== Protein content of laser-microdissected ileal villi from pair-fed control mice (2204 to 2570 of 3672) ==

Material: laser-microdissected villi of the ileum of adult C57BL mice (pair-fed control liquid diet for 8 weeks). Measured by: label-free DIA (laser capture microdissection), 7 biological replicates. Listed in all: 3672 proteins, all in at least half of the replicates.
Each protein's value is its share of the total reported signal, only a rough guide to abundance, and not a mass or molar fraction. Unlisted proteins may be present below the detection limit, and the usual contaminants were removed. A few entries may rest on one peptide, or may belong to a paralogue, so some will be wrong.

2204. Tor1aip1 – Torsin-1A-interacting protein 1; 44 ppm, found in 5 of 7
2205. Fam3a – Protein FAM3A; 44 ppm, found in 6 of 7
2206. Smarcc2 – SWI/SNF complex subunit SMARCC2; 44 ppm
2207. Itln1 – Intelectin-1a; 44 ppm
2208. Eng – Endoglin; 44 ppm, found in 6 of 7
2209. Mcm5 – DNA replication licensing factor MCM5; 44 ppm, found in 6 of 7
2210. Agpat5 – 1-acyl-sn-glycerol-3-phosphate acyltransferase epsilon; 44 ppm
2211. Hgs – Hepatocyte growth factor-regulated tyrosine kinase substrate; 44 ppm
2212. Znfx1 – NFX1-type zinc finger-containing protein 1; 44 ppm
2213. Jpt2 – Jupiter microtubule associated homolog 2; 44 ppm, found in 6 of 7
2214. Pitpnb – Phosphatidylinositol transfer protein beta isoform; 44 ppm
2215. Ppp2r5a – Serine/threonine-protein phosphatase 2A 56 kDa regulatory subunit alpha isoform; 44 ppm
2216. Sun1 – SUN domain-containing protein 1; 44 ppm
2217. Dnajc10 – DnaJ homolog subfamily C member 10; 44 ppm
2218. Osbpl9 – Oxysterol-binding protein-related protein 9; 44 ppm
2219. Mrpl49 – Large ribosomal subunit protein mL49; 44 ppm
2220. Elapor1 – Endosome/lysosome-associated apoptosis and autophagy regulator 1; 44 ppm, found in 6 of 7
2221. Ppp4r4 – Serine/threonine-protein phosphatase 4 regulatory subunit 4; 43 ppm, found in 6 of 7
2222. Mpeg1 – Macrophage-expressed gene 1 protein; 43 ppm
2223. Set – Protein SET; 43 ppm, found in 6 of 7
2224. Pkn2 – Serine/threonine-protein kinase N2; 43 ppm, found in 6 of 7
2225. Zc3h15 – Zinc finger CCCH domain-containing protein 15; 43 ppm
2226. Dock5 – Dedicator of cytokinesis protein 5; 43 ppm
2227. Dolk – Dolichol kinase; 43 ppm
2228. Treh – Trehalase; 43 ppm, found in 6 of 7
2229. Clasp1 – CLIP-associating protein 1; 43 ppm
2230. Ascc3 – Activating signal cointegrator 1 complex subunit 3; 43 ppm
2231. Clcc1 – Chloride channel CLIC-like protein 1; 43 ppm
2232. Srp54 – Signal recognition particle subunit SRP54; 43 ppm
2233. Gstt1 – Glutathione S-transferase theta-1; 43 ppm
2234. Rsl1d1 – Ribosomal L1 domain-containing protein 1; 43 ppm
2235. Os9 – Protein OS-9; 43 ppm, found in 6 of 7
2236. Nup88 – Nuclear pore complex protein Nup88; 43 ppm, found in 6 of 7
2237. Amn – Protein amnionless; 43 ppm
2238. Capn5 – Calpain-5; 43 ppm
2239. Birc6 – Dual E2 ubiquitin-conjugating enzyme/E3 ubiquitin-protein ligase BIRC6; 43 ppm
2240. Sord – Sorbitol dehydrogenase; 43 ppm, found in 6 of 7
2241. Mapk4 – Mitogen-activated protein kinase 4; 43 ppm
2242. Bri3bp – BRI3-binding protein; 43 ppm, found in 6 of 7
2243. Crnkl1 – Crooked neck-like protein 1; 43 ppm
2244. Pla2g4a – Cytosolic phospholipase A2; 43 ppm
2245. Lmod1 – Leiomodin-1; 43 ppm
2246. Slc26a6 – Solute carrier family 26 member 6; 42 ppm
2247. Cybc1 – Cytochrome b-245 chaperone 1; 42 ppm
2248. Pcyox1 – Prenylcysteine oxidase 1; 42 ppm
2249. Daam1 – Disheveled-associated activator of morphogenesis 1; 42 ppm
2250. Bysl – Bystin; 42 ppm
2251. Camk2g – Calcium/calmodulin-dependent protein kinase type II subunit gamma; 42 ppm
2252. Osbpl11/Osbpl10 – Oxysterol-binding protein-related protein 11; 42 ppm
2253. Ripk1 – Receptor-interacting serine/threonine-protein kinase 1; 42 ppm
2254. Itgal – Integrin alpha-L; 42 ppm, found in 6 of 7
2255. Gpx4 – Phospholipid hydroperoxide glutathione peroxidase GPX4; 42 ppm
2256. Limch1 – LIM and calponin homology domains-containing protein 1; 42 ppm
2257. Slc12a4 – Solute carrier family 12 member 4; 42 ppm
2258. Derl2 – Derlin-2; 42 ppm
2259. Rab11fip3 – Rab11 family-interacting protein 3; 42 ppm, found in 6 of 7
2260. Acp1 – Low molecular weight phosphotyrosine protein phosphatase; 42 ppm, found in 5 of 7
2261. Pbp2 – Phosphatidylethanolamine-binding protein 2; 42 ppm
2262. Efhd2 – EF-hand domain-containing protein D2; 42 ppm
2263. Relch – RAB11-binding protein RELCH; 42 ppm
2264. Mff – Mitochondrial fission factor; 42 ppm
2265. Ola1 – Obg-like ATPase 1; 42 ppm, found in 6 of 7
2266. Exosc10 – Exosome complex component 10; 42 ppm
2267. Ptpn1 – Tyrosine-protein phosphatase non-receptor type 1; 42 ppm
2268. Septin7 – Septin-7; 42 ppm
2269. Rab27a – Ras-related protein Rab-27A; 42 ppm, found in 6 of 7
2270. Itga5 – Integrin alpha-5; 42 ppm
2271. Pcyt2 – Ethanolamine-phosphate cytidylyltransferase; 42 ppm
2272. Fitm2 – Acyl-coenzyme A diphosphatase FITM2; 42 ppm
2273. Fam234b – Protein FAM234B; 42 ppm
2274. Lamc2 – Laminin subunit gamma-2; 42 ppm, found in 6 of 7
2275. G3bp1 – Ras GTPase-activating protein-binding protein 1; 41 ppm, found in 6 of 7
2276. Raver1 – Ribonucleoprotein PTB-binding 1; 41 ppm
2277. Bfar – Bifunctional apoptosis regulator; 41 ppm, found in 6 of 7
2278. Itih5 – Inter-alpha-trypsin inhibitor heavy chain H5; 41 ppm
2279. Luc7l3 – Luc7-like protein 3; 41 ppm, found in 6 of 7
2280. Cdc42bpg – Serine/threonine-protein kinase MRCK gamma; 41 ppm
2281. Nap1l1 – Nucleosome assembly protein 1-like 1; 41 ppm
2282. Dhrs13 – Dehydrogenase/reductase SDR family member 13; 41 ppm, found in 5 of 7
2283. Vipas39 – Spermatogenesis-defective protein 39 homolog; 41 ppm
2284. Kank2 – KN motif and ankyrin repeat domain-containing protein 2; 41 ppm
2285. Wasf2 – Actin-binding protein WASF2; 41 ppm
2286. Tbk1 – Serine/threonine-protein kinase TBK1; 41 ppm, found in 5 of 7
2287. Usp4 – Ubiquitin carboxyl-terminal hydrolase 4; 41 ppm
2288. C3 – Complement C3; 41 ppm, found in 6 of 7
2289. Kbtbd11 – Kelch repeat and BTB domain-containing protein 11; 41 ppm
2290. Fip1l1 – Pre-mRNA 3'-end-processing factor FIP1; 41 ppm, found in 6 of 7
2291. Fh – Fumarate hydratase, mitochondrial; 41 ppm, found in 6 of 7
2292. Tmc5 – Transmembrane channel-like protein 5; 41 ppm
2293. Map1lc3a/Map1lc3b – Microtubule-associated protein 1 light chain 3 alpha; 41 ppm, found in 5 of 7
2294. Anks4b – Ankyrin repeat and SAM domain-containing protein 4B; 41 ppm, found in 6 of 7
2295. Pdlim5 – PDZ and LIM domain protein 5; 41 ppm
2296. Ddx18 – ATP-dependent RNA helicase DDX18; 41 ppm
2297. Ppp1ca – Serine/threonine-protein phosphatase PP1-alpha catalytic subunit; 41 ppm, found in 6 of 7
2298. Il10rb – Interleukin-10 receptor subunit beta; 41 ppm
2299. Hspa13 – Heat shock 70 kDa protein 13; 41 ppm
2300. Slc25a51 – Mitochondrial nicotinamide adenine dinucleotide transporter SLC25A51; 41 ppm
2301. Rpl10l/Rpl10 – Large ribosomal subunit protein uL16-like; 41 ppm, found in 6 of 7
2302. Cpne1 – Copine-1; 41 ppm
2303. Dennd10 – DENN domain-containing protein 10; 41 ppm
2304. Psma5 – Proteasome subunit alpha type-5; 41 ppm, found in 6 of 7
2305. Tmtc3 – Protein O-mannosyl-transferase TMTC3; 41 ppm
2306. Atp12a – Potassium-transporting ATPase alpha chain 2; 41 ppm, found in 6 of 7
2307. Arglu1 – Arginine and glutamate-rich protein 1; 41 ppm, found in 6 of 7
2308. Sar1a – Small COPII coat GTPase SAR1A; 41 ppm, found in 6 of 7
2309. Tmub1 – Transmembrane and ubiquitin-like domain-containing protein 1; 41 ppm, found in 6 of 7
2310. Ighg2b – Immunoglobulin heavy constant gamma 2B; 40 ppm
2311. Kpna4 – Importin subunit alpha-3; 40 ppm, found in 6 of 7
2312. Gapvd1 – GTPase-activating protein and VPS9 domain-containing protein 1; 40 ppm, found in 6 of 7
2313. Dpf2 – Zinc finger protein ubi-d4; 40 ppm
2314. Whr1 – Winged helix repair factor 1; 40 ppm, found in 4 of 7
2315. Lpcat4 – Lysophospholipid acyltransferase LPCAT4; 40 ppm
2316. Ifitm2 – Interferon-induced transmembrane protein 2; 40 ppm
2317. Fam114a2 – Protein FAM114A2; 40 ppm
2318. Pdzk1 – Na(+)/H(+) exchange regulatory cofactor NHE-RF3; 40 ppm, found in 6 of 7
2319. Rpl36a – Large ribosomal subunit protein eL42; 40 ppm
2320. Lonp2 – Lon protease homolog 2, peroxisomal; 40 ppm
2321. U2af2 – Splicing factor U2AF 65 kDa subunit; 40 ppm
2322. Cep350 – Centrosome-associated protein 350; 40 ppm, found in 6 of 7
2323. Cttnbp2nl – CTTNBP2 N-terminal-like protein; 40 ppm
2324. Itgax – Integrin alpha-X; 40 ppm, found in 6 of 7
2325. Dpyd – Dihydropyrimidine dehydrogenase [NADP(+)]; 40 ppm
2326. Gbp2 – Guanylate-binding protein 2; 40 ppm, found in 6 of 7
2327. Kif3b – Kinesin-like protein KIF3B; 40 ppm, found in 6 of 7
2328. Gspt1 – Eukaryotic peptide chain release factor GTP-binding subunit ERF3A; 40 ppm
2329. Ppox – Protoporphyrinogen oxidase; 40 ppm
2330. Dek – Protein DEK; 40 ppm
2331. Phldb1 – Pleckstrin homology-like domain family B member 1; 40 ppm
2332. Pycard – Apoptosis-associated speck-like protein containing a CARD; 40 ppm, found in 6 of 7
2333. Mtus1 – Microtubule-associated tumor suppressor 1 homolog; 40 ppm
2334. Uba6 – Ubiquitin-like modifier-activating enzyme 6; 40 ppm
2335. Map2k3 – Dual specificity mitogen-activated protein kinase kinase 3; 40 ppm
2336. Alg10b – Dol-P-Glc:Glc(2)Man(9)GlcNAc(2)-PP-Dol alpha-1,2-glucosyltransferase; 40 ppm, found in 6 of 7
2337. Cstf3 – Cleavage stimulation factor subunit 3; 40 ppm
2338. Mat2a – S-adenosylmethionine synthase isoform type-2; 40 ppm, found in 6 of 7
2339. Cobl – Protein cordon-bleu; 40 ppm
2340. Prmt5 – Protein arginine N-methyltransferase 5; 40 ppm
2341. Fndc3a – Fibronectin type-III domain-containing protein 3A; 40 ppm
2342. Ndufa6 – NADH dehydrogenase [ubiquinone] 1 alpha subcomplex subunit 6; 40 ppm, found in 6 of 7
2343. Ube4a – Ubiquitin conjugation factor E4 A; 40 ppm
2344. Rap2a – Ras-related protein Rap-2a; 40 ppm
2345. Crip2 – Cysteine-rich protein 2; 40 ppm
2346. Ubr5 – E3 ubiquitin-protein ligase UBR5; 39 ppm
2347. Nhp2 – H/ACA ribonucleoprotein complex subunit 2; 39 ppm
2348. Cyth3/Cyth2/Cyth1 – Cytohesin-3; 39 ppm
2349. Pes1 – Pescadillo homolog; 39 ppm, found in 6 of 7
2350. Fmo2 – Dimethylaniline monooxygenase [N-oxide-forming] 2; 39 ppm
2351. Htra2 – Serine protease HTRA2, mitochondrial; 39 ppm
2352. Slc25a17 – Peroxisomal membrane protein PMP34; 39 ppm, found in 6 of 7
2353. Eif3b – Eukaryotic translation initiation factor 3 subunit B; 39 ppm
2354. Isyna1 – Inositol-3-phosphate synthase 1; 39 ppm, found in 6 of 7
2355. Acat1 – Acetyl-CoA acetyltransferase, mitochondrial; 39 ppm, found in 6 of 7
2356. Ints8 – Integrator complex subunit 8; 39 ppm, found in 6 of 7
2357. Swap70 – Switch-associated protein 70; 39 ppm
2358. Sowahb – Ankyrin repeat domain-containing protein SOWAHB; 39 ppm, found in 6 of 7
2359. Cops8 – COP9 signalosome complex subunit 8; 39 ppm
2360. Cops4 – COP9 signalosome complex subunit 4; 39 ppm, found in 6 of 7
2361. Smtn – Smoothelin; 39 ppm
2362. Slc29a1 – Equilibrative nucleoside transporter 1; 39 ppm, found in 6 of 7
2363. Usp10 – Ubiquitin carboxyl-terminal hydrolase 10; 39 ppm, found in 6 of 7
2364. Mycbp – c-Myc-binding protein; 39 ppm, found in 4 of 7
2365. Acad9 – Complex I assembly factor ACAD9, mitochondrial; 39 ppm
2366. Dbi – Acyl-CoA-binding protein; 39 ppm
2367. Stag1 – Cohesin subunit SA-1; 39 ppm, found in 6 of 7
2368. Mrpl23 – Large ribosomal subunit protein uL23m; 39 ppm, found in 6 of 7
2369. Gar1 – H/ACA ribonucleoprotein complex subunit 1; 39 ppm
2370. Ltbp1 – Latent-transforming growth factor beta-binding protein 1; 39 ppm, found in 5 of 7
2371. Exoc2 – Exocyst complex component 2; 39 ppm
2372. Nme2 – Nucleoside diphosphate kinase B; 39 ppm
2373. Ints1 – Integrator complex subunit 1; 39 ppm
2374. Rab3a – Ras-related protein Rab-3A; 39 ppm, found in 4 of 7
2375. Zw10 – Centromere/kinetochore protein zw10 homolog; 39 ppm
2376. Api5 – Apoptosis inhibitor 5; 39 ppm
2377. Agpat4 – 1-acyl-sn-glycerol-3-phosphate acyltransferase delta; 39 ppm
2378. Eif5b – Eukaryotic translation initiation factor 5B; 39 ppm
2379. Mfn2 – Mitofusin-2; 38 ppm
2380. Brox – BRO1 domain-containing protein BROX; 38 ppm
2381. Hs1bp3 – HCLS1-binding protein 3; 38 ppm, found in 6 of 7
2382. Akap1 – A-kinase anchor protein 1, mitochondrial; 38 ppm, found in 6 of 7
2383. Scaf8 – SR-related and CTD-associated factor 8; 38 ppm, found in 6 of 7
2384. Pelp1 – Proline-, glutamic acid- and leucine-rich protein 1; 38 ppm
2385. Nipbl – Nipped-B-like protein; 38 ppm, found in 5 of 7
2386. Foxk1 – Forkhead box protein K1; 38 ppm, found in 6 of 7
2387. Elf1 – ETS-related transcription factor Elf-1; 38 ppm, found in 5 of 7
2388. Fkbp15 – FK506-binding protein 15; 38 ppm
2389. Gtf3c1 – General transcription factor 3C polypeptide 1; 38 ppm
2390. Gtf3c5 – General transcription factor 3C polypeptide 5; 38 ppm, found in 6 of 7
2391. Abce1 – ATP-binding cassette sub-family E member 1; 38 ppm
2392. Golga3 – Golgin subfamily A member 3; 38 ppm
2393. St13 – Hsc70-interacting protein; 38 ppm
2394. Napg – Gamma-soluble NSF attachment protein; 38 ppm
2395. Ybx1 – Y-box-binding protein 1; 38 ppm
2396. Rap2b – Ras-related protein Rap-2b; 38 ppm
2397. Cda – Cytidine deaminase; 38 ppm
2398. Strn3 – Striatin-3; 38 ppm, found in 6 of 7
2399. Ube3a – Ubiquitin-protein ligase E3A; 38 ppm
2400. Xpo7 – Exportin-7; 38 ppm, found in 6 of 7
2401. Ero1a – ERO1-like protein alpha; 38 ppm, found in 5 of 7
2402. Rce1 – CAAX prenyl protease 2; 38 ppm
2403. Socs3 – Suppressor of cytokine signaling 3; 38 ppm
2404. Ece1 – Endothelin-converting enzyme 1; 38 ppm
2405. Pex6 – Peroxisomal ATPase PEX6; 38 ppm
2406. Sel1l3 – Protein sel-1 homolog 3; 38 ppm
2407. Gnl3 – Guanine nucleotide-binding protein-like 3; 38 ppm, found in 6 of 7
2408. Cp – Ceruloplasmin; 38 ppm
2409. Smurf1 – E3 ubiquitin-protein ligase SMURF1; 38 ppm, found in 6 of 7
2410. Coq8b – Atypical kinase COQ8B, mitochondrial; 38 ppm
2411. Abcc2 – ATP-binding cassette sub-family C member 2; 38 ppm
2412. Ddhd2 – Triacylglycerol hydrolase DDHD2; 38 ppm, found in 5 of 7
2413. Thap1 – THAP domain-containing protein 1; 38 ppm
2414. Fam135a – Protein FAM135A; 37 ppm
2415. Rbp2 – Retinol-binding protein 2; 37 ppm, found in 6 of 7
2416. Pgm2 – Phosphopentomutase; 37 ppm, found in 6 of 7
2417. Rbm8a – RNA-binding protein 8A; 37 ppm, found in 5 of 7
2418. Fhod1 – FH1/FH2 domain-containing protein 1; 37 ppm, found in 6 of 7
2419. Top2a – DNA topoisomerase 2-alpha; 37 ppm, found in 5 of 7
2420. Ppp6r1 – Serine/threonine-protein phosphatase 6 regulatory subunit 1; 37 ppm
2421. H2ac20/Hist2h2aa1 – Histone H2A type 2-C; 37 ppm, found in 6 of 7
2422. Huwe1 – E3 ubiquitin-protein ligase HUWE1; 37 ppm
2423. Adh1 – Alcohol dehydrogenase 1; 37 ppm, found in 6 of 7
2424. Akap7 – A-kinase anchor protein 7 isoform alpha; 37 ppm, found in 6 of 7
2425. Ankrd13a – Ankyrin repeat domain-containing protein 13A; 37 ppm, found in 6 of 7
2426. Tmem106a – Transmembrane protein 106A; 37 ppm
2427. Pc – Pyruvate carboxylase, mitochondrial; 37 ppm, found in 5 of 7
2428. Uck1 – Uridine-cytidine kinase 1; 37 ppm, found in 6 of 7
2429. Mark2 – Serine/threonine-protein kinase MARK2; 37 ppm
2430. Txnl1 – Thioredoxin-like protein 1; 37 ppm
2431. Rcc2 – Protein RCC2; 37 ppm
2432. Clptm1l – Lipid scramblase CLPTM1L; 37 ppm
2433. Cr1l – Complement component receptor 1-like protein; 37 ppm
2434. Rbm17 – Splicing factor 45; 37 ppm
2435. Ipo9 – Importin-9; 37 ppm
2436. Dnajc1 – DnaJ homolog subfamily C member 1; 37 ppm, found in 6 of 7
2437. Gtf2a1 – Transcription initiation factor IIA subunit 1; 37 ppm
2438. Trrap – Transformation/transcription domain-associated protein; 37 ppm, found in 6 of 7
2439. Supt5h – Transcription elongation factor SPT5; 37 ppm
2440. Dmd – Dystrophin; 37 ppm
2441. Nxf1 – Nuclear RNA export factor 1; 37 ppm
2442. Prkaa2 – 5'-AMP-activated protein kinase catalytic subunit alpha-2; 36 ppm, found in 5 of 7
2443. Khdrbs1 – KH domain-containing, RNA-binding, signal transduction-associated protein 1; 36 ppm
2444. Ube3c – Ubiquitin-protein ligase E3C; 36 ppm
2445. Rtkn – Rhotekin; 36 ppm
2446. Hectd1 – E3 ubiquitin-protein ligase HECTD1; 36 ppm
2447. Ep300 – Histone acetyltransferase p300; 36 ppm
2448. Tnks1bp1 – 182 kDa tankyrase-1-binding protein; 36 ppm, found in 6 of 7
2449. Card9 – Caspase recruitment domain-containing protein 9; 36 ppm, found in 6 of 7
2450. Vac14 – Protein VAC14 homolog; 36 ppm
2451. Lrrc8d – Volume-regulated anion channel subunit LRRC8D; 36 ppm, found in 6 of 7
2452. Pdcd11 – Protein RRP5 homolog; 36 ppm
2453. Larp7 – La-related protein 7; 36 ppm
2454. Usp15 – Ubiquitin carboxyl-terminal hydrolase 15; 36 ppm, found in 6 of 7
2455. Epb41l1 – Band 4.1-like protein 1; 36 ppm, found in 6 of 7
2456. Phlpp2 – PH domain leucine-rich repeat-containing protein phosphatase 2; 36 ppm, found in 6 of 7
2457. Niban1 – Protein Niban 1; 36 ppm
2458. Nop2 – 28S rRNA (cytosine-C(5))-methyltransferase; 36 ppm
2459. Cbx1 – Chromobox protein homolog 1; 36 ppm, found in 6 of 7
2460. Nhsl3 – NHS-like protein 3; 36 ppm, found in 5 of 7
2461. Mob1b/Mob1a – MOB kinase activator 1B; 36 ppm
2462. Ctss – Cathepsin S; 36 ppm
2463. Nbeal2 – Neurobeachin-like protein 2; 36 ppm, found in 5 of 7
2464. Eps15l1 – Epidermal growth factor receptor substrate 15-like 1; 36 ppm, found in 6 of 7
2465. Pcsk5 – Proprotein convertase subtilisin/kexin type 5; 36 ppm, found in 6 of 7
2466. Prkar1a – cAMP-dependent protein kinase type I-alpha regulatory subunit; 36 ppm, found in 5 of 7
2467. Tmf1 – TATA element modulatory factor; 36 ppm, found in 6 of 7
2468. Ipo5 – Importin-5; 36 ppm
2469. Ccdc134 – Coiled-coil domain-containing protein 134; 36 ppm
2470. Sel1l2 – Protein sel-1 homolog 2; 36 ppm
2471. Elmod2 – ELMO domain-containing protein 2; 36 ppm
2472. Acads – Short-chain specific acyl-CoA dehydrogenase, mitochondrial; 36 ppm
2473. Smpdl3b – Acid sphingomyelinase-like phosphodiesterase 3b; 35 ppm
2474. Ppp2r1b – Serine/threonine-protein phosphatase 2A 65 kDa regulatory subunit A beta isoform; 35 ppm, found in 6 of 7
2475. Bcl2l13 – Bcl-2-like protein 13; 35 ppm
2476. Lsr – Lipolysis-stimulated lipoprotein receptor; 35 ppm
2477. Cenpv – Centromere protein V; 35 ppm, found in 6 of 7
2478. Pithd1 – PITH domain-containing protein 1; 35 ppm, found in 6 of 7
2479. Impdh2 – Inosine-5'-monophosphate dehydrogenase 2; 35 ppm, found in 5 of 7
2480. Baz2a – Bromodomain adjacent to zinc finger domain protein 2A; 35 ppm
2481. Tsc2 – Tuberin; 35 ppm
2482. Eif2ak3 – Eukaryotic translation initiation factor 2-alpha kinase 3; 35 ppm, found in 5 of 7
2483. Rps6ka3 – Ribosomal protein S6 kinase alpha-3; 35 ppm
2484. Spg7 – Mitochondrial inner membrane m-AAA protease component paraplegin; 35 ppm
2485. Park7 – Parkinson disease protein 7 homolog; 35 ppm
2486. Hk1 – Hexokinase-1; 35 ppm
2487. Wbp11 – WW domain-binding protein 11; 35 ppm
2488. Pik3c2a – Phosphatidylinositol 4-phosphate 3-kinase C2 domain-containing subunit alpha; 35 ppm, found in 6 of 7
2489. Ints2 – Integrator complex subunit 2; 35 ppm
2490. Rreb1 – Ras-responsive element-binding protein 1; 35 ppm, found in 6 of 7
2491. Atp6v1b2 – V-type proton ATPase subunit B, brain isoform; 35 ppm, found in 6 of 7
2492. Fv4 – Retrovirus-related Env polyprotein from Fv-4 locus; 35 ppm, found in 6 of 7
2493. Septin6 – Septin-6; 35 ppm, found in 5 of 7
2494. Arfip2 – Arfaptin-2; 35 ppm
2495. Bcar1 – Breast cancer anti-estrogen resistance protein 1; 35 ppm, found in 6 of 7
2496. Idh2 – Isocitrate dehydrogenase [NADP], mitochondrial; 35 ppm
2497. Mad1l1 – Mitotic spindle assembly checkpoint protein MAD1; 35 ppm, found in 5 of 7
2498. Ap3s1 – AP-3 complex subunit sigma-1; 35 ppm
2499. Apoa2 – Apolipoprotein A-II; 35 ppm, found in 4 of 7
2500. Vps13c – Intermembrane lipid transfer protein VPS13C; 35 ppm
2501. Ppp3r1 – Calcineurin subunit B type 1; 35 ppm
2502. Mrpl28 – Large ribosomal subunit protein bL28m; 35 ppm, found in 6 of 7
2503. Frk – Tyrosine-protein kinase FRK; 35 ppm, found in 6 of 7
2504. Larp4 – La-related protein 4; 35 ppm
2505. Kpna3 – Importin subunit alpha-4; 35 ppm, found in 6 of 7
2506. Ptbp3 – Polypyrimidine tract-binding protein 3; 35 ppm
2507. Vps33b – Vacuolar protein sorting-associated protein 33B; 34 ppm
2508. Nkx2-3 – Homeobox protein Nkx-2.3; 34 ppm, found in 4 of 7
2509. Stip1 – Stress-induced-phosphoprotein 1; 34 ppm, found in 6 of 7
2510. Tesk2 – Dual specificity testis-specific protein kinase 2; 34 ppm
2511. Ppp1cc – Serine/threonine-protein phosphatase PP1-gamma catalytic subunit; 34 ppm
2512. Vps35l – VPS35 endosomal protein-sorting factor-like; 34 ppm
2513. Psmf1 – Proteasome inhibitor PI31 subunit; 34 ppm, found in 6 of 7
2514. Zdbf2 – DBF4-type zinc finger-containing protein 2 homolog; 34 ppm, found in 5 of 7
2515. Gtf2i – General transcription factor II-I; 34 ppm, found in 5 of 7
2516. Smarce1 – SWI/SNF-related matrix-associated actin-dependent regulator of chromatin subfamily E member 1; 34 ppm, found in 6 of 7
2517. Farsa – Phenylalanine--tRNA ligase alpha subunit; 34 ppm
2518. Smc4 – Structural maintenance of chromosomes protein 4; 34 ppm
2519. Mtmr3 – Phosphatidylinositol-3,5-bisphosphate 3-phosphatase MTMR3; 34 ppm
2520. Ctbp2 – C-terminal-binding protein 2; 34 ppm
2521. Ints7 – Integrator complex subunit 7; 34 ppm, found in 5 of 7
2522. Ppid – Peptidyl-prolyl cis-trans isomerase D; 34 ppm
2523. Lsm3 – U6 snRNA-associated Sm-like protein LSm3; 34 ppm
2524. Cds2 – Phosphatidate cytidylyltransferase 2; 34 ppm
2525. Leo1 – RNA polymerase-associated protein LEO1; 34 ppm, found in 6 of 7
2526. Arfgap2 – ADP-ribosylation factor GTPase-activating protein 2; 34 ppm, found in 6 of 7
2527. Ube2l3 – Ubiquitin-conjugating enzyme E2 L3; 34 ppm
2528. Aarsd1 – Alanyl-tRNA editing protein Aarsd1; 34 ppm
2529. Ahctf1 – Protein ELYS; 34 ppm
2530. Marcks – Myristoylated alanine-rich C-kinase substrate; 34 ppm
2531. Cnn2 – Calponin-2; 34 ppm
2532. Gpx3 – Glutathione peroxidase 3; 34 ppm
2533. Ksr1 – Kinase suppressor of Ras 1; 34 ppm
2534. Vrk3 – Serine/threonine-protein kinase VRK3; 34 ppm, found in 6 of 7
2535. Cog5 – Conserved oligomeric Golgi complex subunit 5; 34 ppm, found in 6 of 7
2536. Matn4 – Matrilin-4; 34 ppm
2537. Uroc1 – Urocanate hydratase; 34 ppm
2538. Cpsf2 – Cleavage and polyadenylation specificity factor subunit 2; 34 ppm
2539. Elovl1 – Very long chain fatty acid elongase 1; 34 ppm, found in 6 of 7
2540. Slc6a20a – Sodium- and chloride-dependent transporter XTRP3A; 34 ppm, found in 6 of 7
2541. Pnpla2 – Patatin-like phospholipase domain-containing protein 2; 34 ppm, found in 6 of 7
2542. Acot11 – Acyl-coenzyme A thioesterase 11; 34 ppm
2543. Msh2 – DNA mismatch repair protein Msh2; 33 ppm
2544. Hars1 – Histidine--tRNA ligase, cytoplasmic; 33 ppm
2545. Hexim1 – Protein HEXIM1; 33 ppm, found in 6 of 7
2546. Nolc1 – Nucleolar and coiled-body phosphoprotein 1; 33 ppm
2547. Rbm5 – RNA-binding protein 5; 33 ppm, found in 6 of 7
2548. Rcn2 – Reticulocalbin-2; 33 ppm, found in 6 of 7
2549. Sympk – Symplekin; 33 ppm, found in 6 of 7
2550. Thoc6 – THO complex subunit 6 homolog; 33 ppm
2551. Map4k3 – Mitogen-activated protein kinase kinase kinase kinase 3; 33 ppm, found in 6 of 7
2552. Rab32 – Ras-related protein Rab-32; 33 ppm
2553. Mob2 – MOB kinase activator 2; 33 ppm, found in 5 of 7
2554. Slc43a3 – Equilibrative nucleobase transporter 1; 33 ppm, found in 6 of 7
2555. Rbbp7 – Histone-binding protein RBBP7; 33 ppm, found in 5 of 7
2556. Mcl1 – Induced myeloid leukemia cell differentiation protein Mcl-1 homolog; 33 ppm, found in 6 of 7
2557. Ccdc167 – Coiled-coil domain-containing protein 167; 33 ppm
2558. Imp4 – U3 small nucleolar ribonucleoprotein protein IMP4; 33 ppm, found in 5 of 7
2559. Nherf4 – Na(+)/H(+) exchange regulatory cofactor NHE-RF4; 33 ppm
2560. Ipo8 – Importin-8; 33 ppm
2561. Gipc2 – PDZ domain-containing protein GIPC2; 33 ppm, found in 6 of 7
2562. Akr1b1 – Aldo-keto reductase family 1 member B1; 33 ppm, found in 6 of 7
2563. Dut – Deoxyuridine 5'-triphosphate nucleotidohydrolase; 33 ppm, found in 6 of 7
2564. Eif3e – Eukaryotic translation initiation factor 3 subunit E; 33 ppm, found in 6 of 7
2565. Itgam – Integrin alpha-M; 33 ppm, found in 5 of 7
2566. Znf326 – DBIRD complex subunit ZNF326; 33 ppm
2567. Nifk – MKI67 FHA domain-interacting nucleolar phosphoprotein; 33 ppm
2568. Slc5a11 – Sodium/myo-inositol cotransporter 2; 33 ppm, found in 6 of 7
2569. Nap1l4 – Nucleosome assembly protein 1-like 4; 33 ppm
2570. Cnot2 – CCR4-NOT transcription complex subunit 2; 33 ppm, found in 6 of 7